# Alanine racemase (alr), Staphylococcus aureus

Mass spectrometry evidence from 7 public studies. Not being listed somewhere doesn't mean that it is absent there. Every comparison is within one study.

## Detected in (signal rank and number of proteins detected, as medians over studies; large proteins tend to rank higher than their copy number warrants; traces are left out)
- cultured cells: rank 670 of 1400 (7 studies, 490 to 700)

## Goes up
- Staphylococcus aureus USA300 JE2 transposon mutants grown overnight in Todd Hewitt broth | Stk1 (pknB) disruption vs control sdrE disruption | 1.8-fold (n=4)

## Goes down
- secreted proteins from Staphylococcus aureus USA300 LAC cultures grown in TSB | 6 h vs 3 h of growth | 2.3-fold (n=4)
- Staphylococcus aureus JE2 (MRSA) cultures grown on agar | growth in milk vs growth on BHI | 1.9-fold (n=5)